**Rhodotorula toruloides RHTO_03619 Mitochondrial import inner membrane translocase subunit TIM13**

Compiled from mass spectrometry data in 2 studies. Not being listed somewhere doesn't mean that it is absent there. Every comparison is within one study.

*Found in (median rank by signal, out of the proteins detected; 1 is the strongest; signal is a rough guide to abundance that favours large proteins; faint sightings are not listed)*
  cultured cells — #930 of 3000 (2 studies, 880 to 990)

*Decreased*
  120 h stationary phase vs 48 h exponential phase, in Rhodotorula toruloides cells grown on xylose in batch bioreactors: 1.6× (n=3)
  168 h late stationary phase vs 48 h exponential phase, in Rhodotorula toruloides cells grown on xylose in batch bioreactors: 1.7× (n=3)